Katnb1 Katanin p80 WD40 repeat-containing subunit B1, Mus musculus

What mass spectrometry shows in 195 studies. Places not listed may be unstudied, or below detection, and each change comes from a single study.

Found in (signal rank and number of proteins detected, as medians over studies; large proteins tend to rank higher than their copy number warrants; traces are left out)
- NSC-34 cells | #1500 of 6300 (1 study)
- midbrain | #1400 of 5100 (1 study)
- round spermatids | #1600 of 6100 (2 studies, 1300 to 1800)
- thalamus | #2200 of 8800 (1 study)
- induced regulatory T cells | #1500 of 3800 (1 study)
- spinal cord | #1500 of 3300 (3 studies, 1300 to 3500)
- testis | #2000 of 5900 (7 studies, 930 to 5200)
- reticulocytes | #1400 of 2500 (1 study)
- cortical astrocytes | #2300 of 6500 (1 study)
- cerebral cortex | #2000 of 5000 (7 studies, 1100 to 2700)
- prefrontal cortex | #2200 of 5600 (4 studies, 1800 to 3100)
- spermatocytes | #2500 of 7000 (1 study)
- N9 microglia | #2400 of 6300 (1 study)
- striatum | #2500 of 5700 (7 studies, 1200 to 4800)
- nucleus accumbens | #2000 of 3500 (2 studies, 760 to 3100)
- brain | #2500 of 5800 (31 studies, middle half 2100 to 3000)
- cortex | #2400 of 5400 (2 studies, 1200 to 3700)
- B16-F10 cells | #2900 of 7400 (1 study)
- embryo head | #3000 of 7400 (1 study)
- E0771 cells | #2700 of 6000 (1 study)
- ventral tegmental area | #2000 of 3200 (1 study)
- frontal cortex | #2600 of 5400 (2 studies, 2600 to 2700)
- ML-1 cells | #3000 of 7000 (1 study)
- spermatogonia | #2800 of 5900 (2 studies, 2300 to 3300)
- hippocampus | #2600 of 4900 (24 studies, middle half 2100 to 3100)
- stomach | #3100 of 7100 (1 study)
- large intestine | #3200 of 7300 (1 study)
- hippocampal neurons | #3300 of 7300 (2 studies, 3200 to 3400)
- primary neurons | #3900 of 9200 (1 study)
- corpus callosum | #2900 of 5100 (2 studies, 2500 to 3400)
- cortical neurons | #3000 of 5400 (5 studies, 1800 to 4000)
- cerebellum | #3300 of 6600 (5 studies, 1200 to 4300)
- B cells | #3600 of 7500 (1 study)
- spinal cord neural stem cells | #3100 of 5400 (1 study)
- cardiac outflow tract | #3400 of 6200 (1 study)
- cortical neurons (Mus musculus with West Nile virus) | #3000 of 4800 (1 study)
- muscle stem cells | #3600 of 6900 (1 study)
- microglia | #3600 of 6600 (2 studies, 2500 to 4600)
- bone marrow-derived macrophages | #4000 of 8000 (2 studies, 3000 to 5000)
- embryonic stem cells | #3300 of 5300 (13 studies, middle half 2700 to 3500)
- gonadal adipose tissue | #3600 of 6400 (1 study)
- naive CD4+ T cells | #3000 of 4500 (1 study)
- mini-oocytes | #3500 of 6000 (1 study)
- Th17 cells | #3600 of 6000 (1 study)
- hypothalamus | #3800 of 6700 (4 studies, 2800 to 4300)
- subcutaneous white adipose tissue | #3600 of 6100 (1 study)
- gastruloids | #3300 of 5000 (1 study)
- blood progenitor cells | #4200 of 8300 (1 study)
- retinal progenitor cells | #3200 of 4700 (1 study)
- retina | #4100 of 7500 (2 studies, 3300 to 4900)
- dorsal root ganglion | #4400 of 8800 (2 studies, 4200 to 4700)
- spinal cord macrophages | #4400 of 8400 (1 study)
- sciatic nerve | #4000 of 7000 (3 studies, 3600 to 4800)
- CD8+ T cells | #4200 of 7400 (4 studies, 3800 to 4800)
- heart | #3400 of 4900 (1 study)
- NIH-3T3 cells | #3700 of 5700 (1 study)
- C2C12 cells | #4200 of 7200 (1 study)
- neural retina | #3900 of 6200 (2 studies, 3200 to 4600)
- kidney | #4000 of 6300 (4 studies, 2800 to 6900)
- MH22a cells | #4000 of 6300 (1 study)
- B16 cells | #3800 of 5600 (1 study)
- embryonic fibroblasts | #4400 of 6900 (7 studies, 2300 to 5900)
- bone marrow | #4600 of 7600 (2 studies, 4000 to 5200)
- Th2 cells | #4600 of 7200 (1 study)
- forebrain | #4700 of 7600 (1 study)
- cytotoxic T cells | #4400 of 6800 (3 studies, 4200 to 4600)
- kidney glomerulus | #5000 of 8800 (1 study)
- MutuDC cells | #4400 of 6400 (1 study)
- Hepa 1-6 cells | #4800 of 7800 (1 study)
- anterior presomitic mesoderm | #4800 of 7500 (1 study)
- T cells | #4800 of 7400 (1 study)
- BV-2 cells | #5000 of 8100 (1 study)
- somites | #4800 of 7500 (1 study)
- Neuro-2a cells | #4800 of 7200 (2 studies, 4800 to 4900)
- podocytes | #4900 of 7400 (1 study)
- pluripotent stem cells | #4800 of 7000 (1 study)
- glomeruli | #5700 of 9700 (1 study)
- posterior presomitic mesoderm | #5000 of 7400 (1 study)
- fibroblasts | #5200 of 7900 (1 study)
- lung | #5400 of 8300 (2 studies, 4200 to 6600)
- liver | #5300 of 8100 (2 studies, 3800 to 6900)
- colon epithelial cells | #5300 of 7700 (1 study)
- IMG microglial cells | #5500 of 8100 (1 study)

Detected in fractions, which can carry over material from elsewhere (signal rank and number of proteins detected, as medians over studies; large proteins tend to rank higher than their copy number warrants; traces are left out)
- cerebral cortex, synaptoneurosomes | #1800 of 8600 (1 study)
- hippocampus, cytosol | #2100 of 7800 (1 study)
- cerebral cortex, cytosol | #2300 of 8200 (1 study)

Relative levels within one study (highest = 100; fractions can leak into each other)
- brain 100, kidney 27, liver 19
- brain 100, kidney 29, liver 29
- brain 100, kidney 67, large intestine 54, stomach 51, down to spleen 28
- sciatic nerve 100, dorsal spinal cord 99, dorsal root ganglion 64, paw skin 27
- fractions of neural stem cells: cytosol 100, whole 84, nucleus 45

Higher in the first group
- primary B cells from mouse lymph nodes | activated vs naive | 2.8x (n=3)
- B cells purified from lymph nodes of adult C57BL/6 mice | anti-CD40 + IL-4 (40 h) vs naive | 3.3x (n=3)
- B cells purified from lymph nodes of adult C57BL/6 mice | anti-IgM + anti-CD40 (40 h) vs naive | 2.6x (n=3)
- B cells purified from lymph nodes of adult C57BL/6 mice | anti-IgM + anti-CD40 + IL-4 (40 h) vs naive | 3.2x (n=3)
- B cells purified from lymph nodes of adult C57BL/6 mice | anti-IgM + IL-4 (40 h) vs naive | 4x (n=3)
- C2C12 mouse myoblast cell lysates | Igf2 GGCT motif deletion vs wild type | 1.6x
- immortalized mouse embryonic fibroblasts | Lonp1 siRNA knockdown (48 h) vs non-targeting siRNA | quantified only in LONP1 KD (n=3)
- immortalized mouse embryonic fibroblasts | Clpp knockout plus Lonp1 knockdown vs control | quantified only in CLPP KO + LONP1 KD (n=3)
- immortalized mouse embryonic fibroblasts | Lonp1 siRNA knockdown vs non-targeting siRNA, both in Clpp knockout cells | quantified only in CLPP KO + LONP1 KD (n=3)
- liver of adult male CD2F1 mice | C26 tumour-bearing cachexia vs PBS control, both vehicle-treated | 1.5x (n=4)
- allograft tumors of mouse melanoma cells grown in C57BL/6 mice | Ndufs4 knockout vs non-targeting control | 1.6x (n=4)
- CD11b-positive microglia isolated from cerebrum of mice | APP NL-G-F knock-in vs wild type, 12 months old | 2x (n=3)
- testis of 21-month-old male C57BL/6J mice | young plasma sEV injection vs PBS injection | 1.5x (n=4)

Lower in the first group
- mouse E14Tg2a embryonic stem cells | CHIR99021 only (PD0325901 withdrawn) for 3 days vs 2iL | quantified only in 2iL control (n=3)
- cultured primary mouse mast cells | IL-4 and IL-33 vs untreated | 1.6x (n=4)

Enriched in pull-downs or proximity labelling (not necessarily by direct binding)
- biotin-labeled proteins enriched from mouse cerebellum after in vivo photo-proximity labeling with GRID2 nanobody Nb381-DBF and labeling reagent 1 | light irradiation (100 mA) vs no light | quantified only in light 100 mA (n=2)

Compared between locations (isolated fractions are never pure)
- Mus musculus | isolated brain endothelial cells vs full brain tissue | 13x lower (n=4)
- Mus musculus | dorsal spinal cord vs dorsal root ganglia | 1.5x higher (n=6)
- Mus musculus | kidney vs brain | 3.8x lower (n=2)
- Mus musculus | kidney vs brain | 3.5x lower (n=2)
- Mus musculus | liver vs brain | 5.2x lower (n=2)
- Mus musculus | liver vs brain | 3.5x lower (n=2)
- mouse neural stem cells | nucleus vs whole cell input | 1.9x lower (n=4)
- mouse neural stem cells | nucleus vs cytosol | 2.3x lower (n=4)

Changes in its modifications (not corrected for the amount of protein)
- S345 phosphorylation (Q8BG40): cortex of 4-6 week-old mice | TrkC D240A;D242A knock-in vs wild type | 1.4x higher (n=4)
- S360 phosphorylation (Q8BG40): ULK1/ULK2 double knockout mouse embryonic fibroblasts | HBSS starvation (1 h) vs fed DMEM, in ULK1-re-expressing cells | 1.8x higher (n=5)
- S363 phosphorylation (Q8BG40): ULK1/ULK2 double knockout mouse embryonic fibroblasts | HBSS starvation (1 h) vs fed DMEM, in ULK1-re-expressing cells | 3x higher (n=5)